PP_3705 GAF domain-containing protein in Pseudomonas putida [Q88GL6]

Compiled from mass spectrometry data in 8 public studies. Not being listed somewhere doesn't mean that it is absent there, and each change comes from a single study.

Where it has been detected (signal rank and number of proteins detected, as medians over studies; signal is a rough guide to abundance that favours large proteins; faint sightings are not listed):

cultured cells; rank 1200 of 2000 (7 studies, 740 to 2100)

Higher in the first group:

2 g/L isoprenol vs glucose, in Pseudomonas putida KT2440 wild-type cells carrying plasmid pTE518: 6-fold (n=2)
CRISPRi of PP_0813, PP_0814, PP_1769 vs control strain, in Pseudomonas putida KT2440 isoprenol-producing CRISPRi strains: 4-fold (n=3)
CRISPRi of PP_0813, PP_0814 vs control strain, in Pseudomonas putida KT2440 isoprenol-producing CRISPRi strains: 3.3-fold (n=3)
CRISPRi PP_0368+PP_0751+PP_0812 vs control strain, in Pseudomonas putida KT2440 CRISPRi strains engineered for isoprenol production: 1.9-fold (n=3)
CRISPRi PP_0368+PP_0751+PP_0813 vs control strain, in Pseudomonas putida KT2440 CRISPRi strains engineered for isoprenol production: 2.9-fold (n=3)
CRISPRi PP_0368+PP_0751+PP_4189 vs control strain, in Pseudomonas putida KT2440 CRISPRi strains engineered for isoprenol production: 2-fold (n=3)
CRISPRi PP_0368+PP_0812+PP_0813+PP_0815 vs control strain, in Pseudomonas putida KT2440 CRISPRi strains engineered for isoprenol production: 2.6-fold (n=3); this study has 10 more such comparisons

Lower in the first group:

evolved strain LSM1 vs parental strain JE3692, both in high sugar mixture medium, in cells of engineered Pseudomonas putida KT2440 strains: 3.8-fold (n=4)
acetate vs glucose as sole carbon source, in rhamnolipid-producing Pseudomonas putida JAG1 (KT2440 derivative) cells grown in M9 mineral medium: 1.5-fold (n=5)